**Aconitate hydratase, mitochondrial (CNAG_07908), Cryptococcus neoformans**

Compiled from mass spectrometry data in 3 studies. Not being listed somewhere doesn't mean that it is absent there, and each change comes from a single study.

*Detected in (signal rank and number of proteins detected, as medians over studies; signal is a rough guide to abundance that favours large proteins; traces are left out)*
• cultured cells | #720 of 2700 (3 studies, 590 to 960)

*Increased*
• latent isolate UgCl223 vs reference strain KN99α — Cryptococcus neoformans serotype A strains cultured in YPD broth — 3.9-fold (n=4)

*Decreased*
• DMEM at 37°C and 5% CO2 vs YPD at 30°C, wild type — Cryptococcus neoformans KN99 cells — 1.9-fold (n=4)